Title: Protein abundance in untreated human MO3.13 oligodendroglial cells (time-course control) [1-450 of 3155]

MO3.13 is an immortalized human line made by fusing rhabdomyosarcoma cells with adult human oligodendrocytes. It is widely used as a model of oligodendrocyte precursors that can be pushed toward differentiation. This sample is whole-cell protein from untreated cultures.

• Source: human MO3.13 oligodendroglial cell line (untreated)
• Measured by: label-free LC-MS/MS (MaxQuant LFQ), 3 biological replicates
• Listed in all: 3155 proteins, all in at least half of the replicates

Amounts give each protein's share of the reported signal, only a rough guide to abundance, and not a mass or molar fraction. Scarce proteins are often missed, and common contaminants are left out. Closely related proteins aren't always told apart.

• ACTG1 – Actin, cytoplasmic 2 [3.3%]
• EEF1A1/EEF1A1P5 – Elongation factor 1-alpha 1 [2%]
• HSPA8 – Heat shock cognate 71 kDa protein [1.7%]
• VIM – Vimentin [1.6%]
• TUBA1B – Tubulin alpha-1B chain [1.5%]
• GAPDH – Glyceraldehyde-3-phosphate dehydrogenase [1.4%]
• TUBB4B – Tubulin beta-4B chain [1.4%]
• HSP90AA1 – Heat shock protein HSP 90-alpha [1.3%]
• PKM – Pyruvate kinase PKM [1.2%]
• HSP90AB1 – Heat shock protein HSP 90-beta [1.2%]
• H4C1 – Histone H4 [1.1%]
• EEF2 – Elongation factor 2 [0.98%]
• LDHA – L-lactate dehydrogenase A chain [0.74%]
• PPIA – Peptidyl-prolyl cis-trans isomerase A [0.74%]
• EIF4A1 – Eukaryotic initiation factor 4A-I [0.74%]
• ENO1 – Alpha-enolase [0.68%]
• PRKDC – DNA-dependent protein kinase catalytic subunit [0.63%]
• HSPD1 – 60 kDa heat shock protein, mitochondrial [0.63%]
• PRDX1 – Peroxiredoxin-1 [0.63%]
• PFN1 – Profilin-1 [0.61%]
• HSP90B1 – Endoplasmin [0.6%]
• NME2/NME1 – Nucleoside diphosphate kinase B [0.59%]
• RACK1 – Small ribosomal subunit protein RACK1 [0.55%]
• HNRNPA2B1 – Heterogeneous nuclear ribonucleoproteins A2/B1 [0.48%]
• HNRNPA1/HNRNPA1L2 – Heterogeneous nuclear ribonucleoprotein A1 [0.48%]
• FASN – Fatty acid synthase [0.48%]
• ALDOA – Fructose-bisphosphate aldolase A [0.46%]
• CLTC – Clathrin heavy chain 1 [0.45%]
• FLNA – Filamin-A [0.44%]
• TPI1 – Triosephosphate isomerase [0.42%]
• HSPA5 – Endoplasmic reticulum chaperone BiP [0.41%]
• CCT2 – T-complex protein 1 subunit beta [0.4%]
• ATP5F1B – ATP synthase F(1) complex subunit beta, mitochondrial [0.38%]
• CCT3 – T-complex protein 1 subunit gamma [0.38%]
• NPM1 – Nucleophosmin [0.38%]
• YWHAE – 14-3-3 protein epsilon [0.37%]
• CCT8 – T-complex protein 1 subunit theta [0.35%]
• HNRNPU – Heterogeneous nuclear ribonucleoprotein U [0.35%]
• EIF5A/EIF5AL1/EIF5A2 – Eukaryotic translation initiation factor 5A-1 [0.33%]
• LDHB – L-lactate dehydrogenase B chain [0.33%]
• HNRNPM – Heterogeneous nuclear ribonucleoprotein M [0.33%]
• ANXA6 – Annexin A6 [0.33%]
• CCT5 – T-complex protein 1 subunit epsilon [0.32%]
• FLNC – Filamin-C [0.32%]
• XRCC5 – X-ray repair cross-complementing protein 5 [0.31%]
• RPSA – Small ribosomal subunit protein uS2 [0.31%]
• CANX – Calnexin [0.31%]
• CFL1 – Cofilin-1 [0.31%]
• TRIM28 – Transcription intermediary factor 1-beta [0.3%]
• PPIB – Peptidyl-prolyl cis-trans isomerase B [0.3%]
• EEF1G – Elongation factor 1-gamma [0.3%]
• TCP1 – T-complex protein 1 subunit alpha [0.3%]
• CCT7 – T-complex protein 1 subunit eta [0.29%]
• DYNC1H1 – Cytoplasmic dynein 1 heavy chain 1 [0.29%]
• XRCC6 – X-ray repair cross-complementing protein 6 [0.28%]
• PGK1 – Phosphoglycerate kinase 1 [0.28%]
• HNRNPD – Heterogeneous nuclear ribonucleoprotein D0 [0.28%]
• DHX9 – ATP-dependent RNA helicase A [0.28%]
• P4HB – Protein disulfide-isomerase [0.28%]
• FSCN1 – Fascin [0.28%]
• SERPINH1 – Serpin H1 [0.28%]
• MDH2 – Malate dehydrogenase, mitochondrial [0.28%]
• HSPH1 – Heat shock protein 105 kDa [0.27%]
• PABPC1/PABPC3 – Polyadenylate-binding protein 1 [0.27%]
• SYNCRIP – Heterogeneous nuclear ribonucleoprotein Q [0.27%]
• TUBB – Tubulin beta chain [0.26%]
• HSPA1B/HSPA1A – Heat shock 70 kDa protein 1B [0.26%]
• AHCY – Adenosylhomocysteinase [0.26%]
• HNRNPK – Heterogeneous nuclear ribonucleoprotein K [0.26%]
• RPS3 – Small ribosomal subunit protein uS3 [0.26%]
• VCP – Transitional endoplasmic reticulum ATPase [0.25%]
• PCBP1 – Poly(rC)-binding protein 1 [0.25%]
• KPNB1 – Importin subunit beta-1 [0.24%]
• RPS2 – Small ribosomal subunit protein uS5 [0.24%]
• RPS3A – Small ribosomal subunit protein eS1 [0.24%]
• CCT4 – T-complex protein 1 subunit delta [0.24%]
• ACTN4 – Alpha-actinin-4 [0.23%]
• HNRNPH1 – Heterogeneous nuclear ribonucleoprotein H [0.22%]
• ANXA2/ANXA2P2 – Annexin A2 [0.22%]
• ATP5F1A – ATP synthase F(1) complex subunit alpha, mitochondrial [0.22%]
• SPTBN1 – Spectrin beta chain, non-erythrocytic 1 [0.22%]
• PRDX6 – Peroxiredoxin-6 [0.21%]
• RPL7 – Large ribosomal subunit protein uL30 [0.21%]
• IMPDH2 – Inosine-5'-monophosphate dehydrogenase 2 [0.21%]
• HNRNPC/HNRNPCL4/HNRNPCL1/… – Heterogeneous nuclear ribonucleoproteins C1/C2 [0.21%]
• ATIC – Bifunctional purine biosynthesis protein ATIC [0.21%]
• RPL4 – Large ribosomal subunit protein uL4 [0.21%]
• RPS4X – Small ribosomal subunit protein eS4, X isoform [0.21%]
• CSE1L – Exportin-2 [0.21%]
• MATR3 – Matrin-3 [0.21%]
• HSPA4 – Heat shock 70 kDa protein 4 [0.21%]
• CCT6A – T-complex protein 1 subunit zeta [0.21%]
• GDI2 – Rab GDP dissociation inhibitor beta [0.21%]
• DDX39B – Spliceosome RNA helicase DDX39B [0.2%]
• DDX17 – Probable ATP-dependent RNA helicase DDX17 [0.2%]
• H2BC26/H2BC21/H2BC3/… – Histone H2B type 3-B [0.2%]
• ILF3 – Interleukin enhancer-binding factor 3 [0.2%]
• HSPA9 – Stress-70 protein, mitochondrial [0.2%]
• UBA1 – Ubiquitin-like modifier-activating enzyme 1 [0.2%]
• PNMA5 – Paraneoplastic antigen-like protein 5 [0.19%]
• PDIA3 – Protein disulfide-isomerase A3 [0.19%]
• SLC25A5 – ADP/ATP translocase 2 [0.19%]
• DDX5 – Probable ATP-dependent RNA helicase DDX5 [0.19%]
• VCL – Vinculin [0.19%]
• RPL3 – Large ribosomal subunit protein uL3 [0.19%]
• SPTAN1 – Spectrin alpha chain, non-erythrocytic 1 [0.19%]
• PA2G4 – Proliferation-associated protein 2G4 [0.19%]
• TPT1 – Translationally-controlled tumor protein [0.19%]
• RPL10A – Large ribosomal subunit protein uL1 [0.18%]
• HNRNPA3 – Heterogeneous nuclear ribonucleoprotein A3 [0.18%]
• RPS15A – Small ribosomal subunit protein uS8 [0.18%]
• LGALS1 – Galectin-1 [0.18%]
• PDIA4 – Protein disulfide-isomerase A4 [0.18%]
• RAN – GTP-binding nuclear protein Ran [0.18%]
• ANXA1 – Annexin A1 [0.18%]
• ANXA5 – Annexin A5 [0.18%]
• SNRNP200 – U5 small nuclear ribonucleoprotein 200 kDa helicase [0.17%]
• RPS8 – Small ribosomal subunit protein eS8 [0.17%]
• ILF2 – Interleukin enhancer-binding factor 2 [0.17%]
• EEF1D – Elongation factor 1-delta [0.17%]
• GANAB – Neutral alpha-glucosidase AB [0.17%]
• TKT – Transketolase [0.16%]
• PCBP2 – Poly(rC)-binding protein 2 [0.16%]
• GSTP1 – Glutathione S-transferase P [0.16%]
• RPLP0/RPLP0P6 – Large ribosomal subunit protein uL10 [0.16%]
• LRPPRC – Leucine-rich PPR motif-containing protein, mitochondrial [0.16%]
• PHB2 – Prohibitin-2 [0.16%]
• GPI – Glucose-6-phosphate isomerase [0.16%]
• HNRNPL – Heterogeneous nuclear ribonucleoprotein L [0.16%]
• PAICS – Bifunctional phosphoribosylaminoimidazole carboxylase/phosphoribosylaminoimidazole succinocarboxamide synthetase [0.16%]
• ACTC1/ACTA1/ACTA2/… – Actin, alpha cardiac muscle 1 [0.16%]
• VDAC1 – Non-selective voltage-gated ion channel VDAC1 [0.16%]
• MIF – Macrophage migration inhibitory factor [0.15%]
• RPS16 – Small ribosomal subunit protein uS9 [0.15%]
• RARS1 – Arginine--tRNA ligase, cytoplasmic [0.15%]
• PSAT1 – Phosphoserine aminotransferase [0.15%]
• RPL5 – Large ribosomal subunit protein uL18 [0.15%]
• IGF2BP1 – Insulin-like growth factor 2 mRNA-binding protein 1 [0.15%]
• STIP1 – Stress-induced-phosphoprotein 1 [0.15%]
• CALR – Calreticulin [0.15%]
• EIF3B – Eukaryotic translation initiation factor 3 subunit B [0.14%]
• XPO1 – Exportin-1 [0.14%]
• PTBP1 – Polypyrimidine tract-binding protein 1 [0.14%]
• RBBP4 – Histone-binding protein RBBP4 [0.14%]
• IPO5 – Importin-5 [0.14%]
• RPS9 – Small ribosomal subunit protein uS4 [0.14%]
• VDAC2 – Non-selective voltage-gated ion channel VDAC2 [0.14%]
• FKBP4 – Peptidyl-prolyl cis-trans isomerase FKBP4 [0.14%]
• PGD – 6-phosphogluconate dehydrogenase, decarboxylating [0.14%]
• DDX21 – Nucleolar RNA helicase 2 [0.14%]
• LMNA – Prelamin-A/C [0.14%]
• PSMD2 – 26S proteasome non-ATPase regulatory subunit 2 [0.14%]
• PRPF8 – Pre-mRNA-processing-splicing factor 8 [0.14%]
• SND1 – Staphylococcal nuclease domain-containing protein 1 [0.14%]
• RPL7A – Large ribosomal subunit protein eL8 [0.13%]
• RPN1 – Dolichyl-diphosphooligosaccharide--protein glycosyltransferase subunit 1 [0.13%]
• SF3B3 – Splicing factor 3B subunit 3 [0.13%]
• PFAS – Phosphoribosylformylglycinamidine synthase [0.13%]
• RPL14 – Large ribosomal subunit protein eL14 [0.13%]
• EIF4G1 – Eukaryotic translation initiation factor 4 gamma 1 [0.13%]
• COPA – Coatomer subunit alpha [0.13%]
• TXN – Thioredoxin [0.13%]
• UCHL1 – Ubiquitin carboxyl-terminal hydrolase isozyme L1 [0.13%]
• EEF1B2 – Elongation factor 1-beta [0.13%]
• YWHAZ – 14-3-3 protein zeta/delta [0.12%]
• TUFM – Elongation factor Tu, mitochondrial [0.12%]
• DPYSL2 – Dihydropyrimidinase-related protein 2 [0.12%]
• PRKCSH – Glucosidase 2 subunit beta [0.12%]
• SHMT2 – Serine hydroxymethyltransferase, mitochondrial [0.12%]
• ARF4 – ADP-ribosylation factor 4 [0.12%]
• MCM7 – DNA replication licensing factor MCM7 [0.12%]
• RPL9 – Large ribosomal subunit protein uL6 [0.12%]
• ACLY – ATP-citrate synthase [0.12%]
• H2AZ2/H2AZ1 – Histone H2A.V [0.12%]
• RPL12 – Large ribosomal subunit protein uL11 [0.12%]
• NONO – Non-POU domain-containing octamer-binding protein [0.12%]
• RPS12 – Small ribosomal subunit protein eS12 [0.11%]
• HNRNPA0 – Heterogeneous nuclear ribonucleoprotein A0 [0.11%]
• G3BP1 – Ras GTPase-activating protein-binding protein 1 [0.11%]
• PDIA6 – Protein disulfide-isomerase A6 [0.11%]
• NES – Nestin [0.11%]
• SFPQ – Splicing factor, proline- and glutamine-rich [0.11%]
• PHB1 – Prohibitin 1 [0.11%]
• COPB1 – Coatomer subunit beta [0.11%]
• EIF3A – Eukaryotic translation initiation factor 3 subunit A [0.11%]
• CACYBP – Calcyclin-binding protein [0.11%]
• TLN1 – Talin-1 [0.11%]
• HYOU1 – Hypoxia up-regulated protein 1 [0.11%]
• PPA1 – Inorganic pyrophosphatase [0.11%]
• RPL15 – Large ribosomal subunit protein eL15 [0.11%]
• TALDO1 – Transaldolase [0.11%]
• PARP1 – Poly [ADP-ribose] polymerase 1 [0.11%]
• SF3B1 – Splicing factor 3B subunit 1 [0.1%]
• NAP1L1 – Nucleosome assembly protein 1-like 1 [0.1%]
• MCM6 – DNA replication licensing factor MCM6 [0.1%]
• DHX15 – ATP-dependent RNA helicase DHX15 [0.1%]
• ACTN1 – Alpha-actinin-1 [0.1%]
• TOP1 – DNA topoisomerase 1 [0.099%]
• KPNA2 – Importin subunit alpha-1 [0.099%]
• MYH9 – Myosin-9 [0.099%]
• CLIC1 – Chloride intracellular channel protein 1 [0.098%]
• PSMA7 – Proteasome subunit alpha type-7 [0.097%]
• PPP1CA – Serine/threonine-protein phosphatase PP1-alpha catalytic subunit [0.097%]
• MCM4 – DNA replication licensing factor MCM4 [0.097%]
• OLA1 – Obg-like ATPase 1 [0.096%]
• DDX3X/DDX3Y – ATP-dependent RNA helicase DDX3X [0.096%]
• HNRNPAB – Heterogeneous nuclear ribonucleoprotein A/B [0.096%]
• HSP90AB2P – Putative heat shock protein HSP 90-beta 2 [0.096%]
• EIF2S3/EIF2S3B – Eukaryotic translation initiation factor 2 subunit 3 [0.096%]
• RPS7 – Small ribosomal subunit protein eS7 [0.096%]
• MAP2K1 – Dual specificity mitogen-activated protein kinase kinase 1 [0.095%]
• IPO7 – Importin-7 [0.095%]
• PSMA1 – Proteasome subunit alpha type-1 [0.094%]
• PSMA6 – Proteasome subunit alpha type-6 [0.093%]
• LMNB1 – Lamin-B1 [0.093%]
• TUBB2B – Tubulin beta-2B chain [0.093%]
• CAND1 – Cullin-associated NEDD8-dissociated protein 1 [0.092%]
• GOT2 – Aspartate aminotransferase, mitochondrial [0.092%]
• RSL1D1 – Ribosomal L1 domain-containing protein 1 [0.092%]
• NACA – Nascent polypeptide-associated complex subunit alpha, muscle-specific form [0.092%]
• MCM2 – DNA replication licensing factor MCM2 [0.091%]
• TFRC – Transferrin receptor protein 1 [0.091%]
• ACTR3 – Actin-related protein 3 [0.091%]
• PSMA5 – Proteasome subunit alpha type-5 [0.09%]
• EPRS1 – Bifunctional glutamate/proline--tRNA ligase [0.09%]
• QARS1 – Glutamine--tRNA ligase [0.09%]
• MCM5 – DNA replication licensing factor MCM5 [0.089%]
• IARS1 – Isoleucine--tRNA ligase, cytoplasmic [0.089%]
• TARS1 – Threonine--tRNA ligase 1, cytoplasmic [0.089%]
• HSPE1 – 10 kDa heat shock protein, mitochondrial [0.088%]
• RPL30 – Large ribosomal subunit protein eL30 [0.088%]
• PGAM1 – Phosphoglycerate mutase 1 [0.087%]
• APEX1 – DNA repair nuclease/redox regulator APEX1 [0.086%]
• MYBBP1A – Myb-binding protein 1A [0.086%]
• CDK1 – Cyclin-dependent kinase 1 [0.085%]
• PTGES3 – Prostaglandin E synthase 3 [0.085%]
• EIF4A3 – Eukaryotic initiation factor 4A-III [0.085%]
• MCM3 – DNA replication licensing factor MCM3 [0.085%]
• RUVBL1 – RuvB-like 1 [0.085%]
• GARS1 – Glycine--tRNA ligase [0.084%]
• GART – Trifunctional purine biosynthetic protein adenosine-3 [0.083%]
• RCC2 – Protein RCC2 [0.083%]
• VARS1 – Valine--tRNA ligase [0.083%]
• PSMC2 – 26S proteasome regulatory subunit 7 [0.082%]
• WDR1 – WD repeat-containing protein 1 [0.082%]
• PRDX2 – Peroxiredoxin-2 [0.082%]
• DDB1 – DNA damage-binding protein 1 [0.081%]
• CNN3 – Calponin-3 [0.081%]
• MAT2A – S-adenosylmethionine synthase isoform type-2 [0.081%]
• CDK6 – Cyclin-dependent kinase 6 [0.081%]
• MDH1 – Malate dehydrogenase, cytoplasmic [0.08%]
• PSMD1 – 26S proteasome non-ATPase regulatory subunit 1 [0.079%]
• AP2B1 – AP-2 complex subunit beta [0.079%]
• FBL – rRNA 2'-O-methyltransferase fibrillarin [0.079%]
• EFTUD2 – 116 kDa U5 small nuclear ribonucleoprotein component [0.078%]
• PSMC5 – 26S proteasome regulatory subunit 8 [0.078%]
• AARS1 – Alanine--tRNA ligase, cytoplasmic [0.078%]
• RPS18 – Small ribosomal subunit protein uS13 [0.078%]
• ELAVL1 – ELAV-like protein 1 [0.078%]
• PPP2R1A – Serine/threonine-protein phosphatase 2A 65 kDa regulatory subunit A alpha isoform [0.077%]
• ACTR2 – Actin-related protein 2 [0.077%]
• RPS14 – Small ribosomal subunit protein uS11 [0.076%]
• PCNA – Proliferating cell nuclear antigen [0.076%]
• MSN – Moesin [0.076%]
• RUVBL2 – RuvB-like 2 [0.076%]
• PRMT1 – Protein arginine N-methyltransferase 1 [0.076%]
• NPEPPS – Puromycin-sensitive aminopeptidase [0.075%]
• RPL6 – Large ribosomal subunit protein eL6 [0.075%]
• TNPO1 – Transportin-1 [0.075%]
• RAB7A – Ras-related protein Rab-7a [0.073%]
• PSMC6 – 26S proteasome regulatory subunit 10B [0.073%]
• DDOST – Dolichyl-diphosphooligosaccharide--protein glycosyltransferase 48 kDa subunit [0.073%]
• RTN4 – Reticulon-4 [0.073%]
• EIF3I – Eukaryotic translation initiation factor 3 subunit I [0.073%]
• CCAR2 – Cell cycle and apoptosis regulator protein 2 [0.073%]
• COPG1 – Coatomer subunit gamma-1 [0.072%]
• DNAJA1 – DnaJ homolog subfamily A member 1 [0.072%]
• TYMS – Thymidylate synthase [0.072%]
• PABPC4 – Polyadenylate-binding protein 4 [0.071%]
• PHGDH – D-3-phosphoglycerate dehydrogenase [0.071%]
• RPL11 – Large ribosomal subunit protein uL5 [0.071%]
• PARK7 – Parkinson disease protein 7 [0.071%]
• HNRNPDL – Heterogeneous nuclear ribonucleoprotein D-like [0.071%]
• SEPTIN2 – Septin-2 [0.071%]
• EIF3F – Eukaryotic translation initiation factor 3 subunit F [0.07%]
• PRDX3 – Thioredoxin-dependent peroxide reductase, mitochondrial [0.07%]
• RRM1 – Ribonucleoside-diphosphate reductase large subunit [0.069%]
• PSMA4 – Proteasome subunit alpha type-4 [0.069%]
• SARS1 – Serine--tRNA ligase, cytoplasmic [0.069%]
• NASP – Nuclear autoantigenic sperm protein [0.068%]
• DARS1 – Aspartate--tRNA ligase, cytoplasmic [0.067%]
• SSB – Lupus La protein [0.067%]
• ARPC2 – Actin-related protein 2/3 complex subunit 2 [0.067%]
• MAPRE1 – Microtubule-associated protein RP/EB family member 1 [0.066%]
• GLO1 – Lactoylglutathione lyase [0.066%]
• DNMT1 – DNA (cytosine-5)-methyltransferase 1 [0.066%]
• TUBB6 – Tubulin beta-6 chain [0.065%]
• CTSD – Cathepsin D [0.065%]
• GMPS – GMP synthase [glutamine-hydrolyzing] [0.065%]
• EIF4G2 – Eukaryotic translation initiation factor 4 gamma 2 [0.064%]
• RPL13A/RPL13AP3 – Large ribosomal subunit protein uL13 [0.064%]
• VDAC3 – Non-selective voltage-gated ion channel VDAC3 [0.064%]
• EIF3L – Eukaryotic translation initiation factor 3 subunit L [0.064%]
• RHOC – Rho-related GTP-binding protein RhoC [0.064%]
• PSMC3 – 26S proteasome regulatory subunit 6A [0.064%]
• CAPZB – F-actin-capping protein subunit beta [0.064%]
• RPS27A/UBA52/UBB/… – Ubiquitin-ribosomal protein eS31 fusion protein [0.063%]
• RPL22 – Large ribosomal subunit protein eL22 [0.063%]
• HSPB1 – Heat shock protein beta-1 [0.063%]
• RPLP1 – Large ribosomal subunit protein P1 [0.063%]
• ESD – S-formylglutathione hydrolase [0.063%]
• GTF2I – General transcription factor II-I [0.063%]
• NUTF2 – Nuclear transport factor 2 [0.063%]
• TRIM5 – Tripartite motif-containing protein 5 [0.063%]
• STRAP – Serine-threonine kinase receptor-associated protein [0.062%]
• ATP1A1 – Sodium/potassium-transporting ATPase subunit alpha-1 [0.062%]
• UPF1 – Regulator of nonsense transcripts 1 [0.062%]
• CALM3/CALM2/CALM1 – Calmodulin-3 [0.062%]
• CORO1C – Coronin-1C [0.062%]
• SUGT1 – Protein SGT1 homolog [0.061%]
• TUBA1C – Tubulin alpha-1C chain [0.061%]
• PSMB1 – Proteasome subunit beta type-1 [0.061%]
• SEPTIN7 – Septin-7 [0.061%]
• PSMD13 – 26S proteasome non-ATPase regulatory subunit 13 [0.061%]
• ABCE1 – ATP-binding cassette sub-family E member 1 [0.061%]
• HDLBP – Vigilin [0.061%]
• CAP1 – Adenylyl cyclase-associated protein 1 [0.061%]
• GSPT1 – Eukaryotic peptide chain release factor GTP-binding subunit ERF3A [0.06%]
• LARS1 – Leucine--tRNA ligase, cytoplasmic [0.06%]
• NOP58 – Nucleolar protein 58 [0.059%]
• MYL6 – Myosin light polypeptide 6 [0.059%]
• SLC25A3 – Solute carrier family 25 member 3 [0.059%]
• RPN2 – Dolichyl-diphosphooligosaccharide--protein glycosyltransferase subunit 2 [0.058%]
• COPB2 – Coatomer subunit beta' [0.058%]
• GLRX3 – Glutaredoxin-3 [0.058%]
• HNRNPF – Heterogeneous nuclear ribonucleoprotein F [0.058%]
• EIF2S1 – Eukaryotic translation initiation factor 2 subunit 1 [0.058%]
• TOP2A – DNA topoisomerase 2-alpha [0.058%]
• CKAP4 – Cytoskeleton-associated protein 4 [0.058%]
• ACAT2 – Acetyl-CoA acetyltransferase, cytosolic [0.058%]
• PSMB5 – Proteasome subunit beta type-5 [0.057%]
• SEPTIN9 – Septin-9 [0.057%]
• MTHFD1 – C-1-tetrahydrofolate synthase, cytoplasmic [0.057%]
• TMPO – Lamina-associated polypeptide 2, isoform alpha [0.057%]
• ACO2 – Aconitate hydratase, mitochondrial [0.057%]
• LAP3 – Cytosol aminopeptidase [0.056%]
• EIF3D – Eukaryotic translation initiation factor 3 subunit D [0.056%]
• PSMC1 – 26S proteasome regulatory subunit 4 [0.056%]
• TXNDC17 – Thioredoxin domain-containing protein 17 [0.056%]
• TUBB8 – Tubulin beta-8 chain [0.056%]
• CSDE1 – Cold shock domain-containing protein E1 [0.055%]
• ATAD3A – ATPase family AAA domain-containing protein 3A [0.055%]
• SNRPD3 – Small nuclear ribonucleoprotein Sm D3 [0.055%]
• EIF3E – Eukaryotic translation initiation factor 3 subunit E [0.055%]
• CAPRIN1 – Caprin-1 [0.055%]
• CHORDC1 – Cysteine and histidine-rich domain-containing protein 1 [0.054%]
• PUF60 – Poly(U)-binding-splicing factor PUF60 [0.054%]
• KARS1 – Lysine--tRNA ligase [0.054%]
• RPS6 – Small ribosomal subunit protein eS6 [0.054%]
• SSBP1 – Single-stranded DNA-binding protein, mitochondrial [0.054%]
• C1QBP – Complement component 1 Q subcomponent-binding protein, mitochondrial [0.054%]
• DDT/DDTL – D-dopachrome decarboxylase [0.054%]
• FARSB – Phenylalanine--tRNA ligase beta subunit [0.054%]
• PLEC – Plectin [0.053%]
• PRPF19 – Pre-mRNA-processing factor 19 [0.053%]
• GCN1 – Stalled ribosome sensor GCN1 [0.053%]
• CAPZA1 – F-actin-capping protein subunit alpha-1 [0.053%]
• TRIM72 – Tripartite motif-containing protein 72 [0.053%]
• PSMC4 – 26S proteasome regulatory subunit 6B [0.053%]
• RPS11 – Small ribosomal subunit protein uS17 [0.053%]
• PLIN3 – Perilipin-3 [0.053%]
• RANGAP1 – Ran GTPase-activating protein 1 [0.053%]
• MACROH2A1 – Core histone macro-H2A.1 [0.052%]
• CTPS1 – CTP synthase 1 [0.052%]
• NCAPD2 – Condensin complex subunit 1 [0.052%]
• RPS5 – Small ribosomal subunit protein uS7 [0.052%]
• MACF1 – Microtubule-actin cross-linking factor 1, isoforms 1/2/3/4/5 [0.052%]
• BCAT1 – Branched-chain-amino-acid aminotransferase, cytosolic [0.052%]
• MAP4 – Microtubule-associated protein 4 [0.052%]
• NOP56 – Nucleolar protein 56 [0.052%]
• SEPTIN11 – Septin-11 [0.051%]
• EIF3M – Eukaryotic translation initiation factor 3 subunit M [0.051%]
• AKR1B1 – Aldo-keto reductase family 1 member B1 [0.051%]
• UQCRC2 – Cytochrome b-c1 complex subunit 2, mitochondrial [0.051%]
• KHSRP – Far upstream element-binding protein 2 [0.051%]
• PSME1 – Proteasome activator complex subunit 1 [0.051%]
• IPO4 – Importin-4 [0.051%]
• PPP2CB – Serine/threonine-protein phosphatase 2A catalytic subunit beta isoform [0.051%]
• RAB1A – Ras-related protein Rab-1A [0.051%]
• U2AF1/U2AF1L4 – Splicing factor U2AF 35 kDa subunit [0.05%]
• ATP5PO – ATP synthase peripheral stalk subunit OSCP, mitochondrial [0.05%]
• SAR1A – Small COPII coat GTPase SAR1A [0.05%]
• ACADVL – Very long-chain specific acyl-CoA dehydrogenase, mitochondrial [0.05%]
• ETF1 – Eukaryotic peptide chain release factor subunit 1 [0.05%]
• NARS1 – Asparagine--tRNA ligase, cytoplasmic [0.05%]
• GSR – Glutathione reductase, mitochondrial [0.05%]
• CS – Citrate synthase, mitochondrial [0.049%]
• NAA15 – N-alpha-acetyltransferase 15, NatA auxiliary subunit [0.049%]
• DBN1 – Drebrin [0.049%]
• RAB2A – Ras-related protein Rab-2A [0.049%]
• NUDC – Nuclear migration protein nudC [0.049%]
• DDX1 – ATP-dependent RNA helicase DDX1 [0.049%]
• EEF1A2 – Elongation factor 1-alpha 2 [0.049%]
• TXNDC5 – Thioredoxin domain-containing protein 5 [0.048%]
• CYRIB – CYFIP-related Rac1 interactor B [0.048%]
• RCC1 – Regulator of chromosome condensation [0.048%]
• HNRNPR – Heterogeneous nuclear ribonucleoprotein R [0.048%]
• LMAN2 – Vesicular integral-membrane protein VIP36 [0.048%]
• SRM – Spermidine synthase [0.048%]
• ECPAS – Proteasome adapter and scaffold protein ECM29 [0.048%]
• UQCRC1 – Cytochrome b-c1 complex subunit 1, mitochondrial [0.047%]
• PSMD11 – 26S proteasome non-ATPase regulatory subunit 11 [0.047%]
• PSMA2 – Proteasome subunit alpha type-2 [0.047%]
• CSRP1 – Cysteine and glycine-rich protein 1 [0.047%]
• RBM14 – RNA-binding protein 14 [0.047%]
• NUDT21 – Cleavage and polyadenylation specificity factor subunit 5 [0.047%]
• ERP29 – Endoplasmic reticulum resident protein 29 [0.047%]
• AHNAK – Neuroblast differentiation-associated protein AHNAK [0.047%]
• IQGAP1 – Ras GTPase-activating-like protein IQGAP1 [0.047%]
• RPL18A – Large ribosomal subunit protein eL20 [0.047%]
• GNAI2 – Guanine nucleotide-binding protein G(i) subunit alpha-2 [0.046%]
• GFPT1 – Glutamine--fructose-6-phosphate aminotransferase [isomerizing] 1 [0.046%]
• NCBP1 – Nuclear cap-binding protein subunit 1 [0.046%]
• USP14 – Ubiquitin carboxyl-terminal hydrolase 14 [0.046%]
• RAB5C – Ras-related protein Rab-5C [0.046%]
• MAGED2 – Melanoma-associated antigen D2 [0.046%]
• UHRF1 – E3 ubiquitin-protein ligase UHRF1 [0.045%]
• RTCB – RNA-splicing ligase RtcB homolog [0.045%]
• GSN – Gelsolin [0.045%]
• RAB11B/RAB11A – Ras-related protein Rab-11B [0.045%]
• CPNE3 – Copine-3 [0.045%]
• TSNAX – Translin-associated protein X [0.045%]
• LRRC59 – Leucine-rich repeat-containing protein 59 [0.044%]
• PLS3 – Plastin-3 [0.044%]
• PRKAR1A – cAMP-dependent protein kinase type I-alpha regulatory subunit [0.044%]
• ARF1/ARF3 – ADP-ribosylation factor 1 [0.044%]
• RCN1 – Reticulocalbin-1 [0.044%]
• HK1 – Hexokinase-1 [0.043%]
• PRDX5 – Peroxiredoxin-5, mitochondrial [0.043%]
• ATP2A2 – Sarcoplasmic/endoplasmic reticulum calcium ATPase 2 [0.043%]
• NQO1 – NAD(P)H dehydrogenase [quinone] 1 [0.043%]
• IGF2R – Cation-independent mannose-6-phosphate receptor [0.042%]
• CALU – Calumenin [0.042%]
• HSD17B10 – 3-hydroxyacyl-CoA dehydrogenase type-2 [0.042%]
• SLC3A2 – Amino acid transporter heavy chain SLC3A2 [0.042%]
• SF3A1 – Splicing factor 3A subunit 1 [0.042%]
• RPL18 – Large ribosomal subunit protein eL18 [0.042%]
• TRAP1 – Heat shock protein 75 kDa, mitochondrial [0.042%]
• PRDX4 – Peroxiredoxin-4 [0.042%]
• ARCN1 – Coatomer subunit delta [0.041%]

Cytoplasmic actin, vimentin, translation elongation factors, HSP70/HSP90 chaperones and glycolytic enzymes such as GAPDH, pyruvate kinase and enolase lead the list, as expected for a proliferating mesenchymal-like line. Filamin-C, a muscle-type filamin, ranks fairly high, consistent with the line's rhabdomyosarcoma parentage.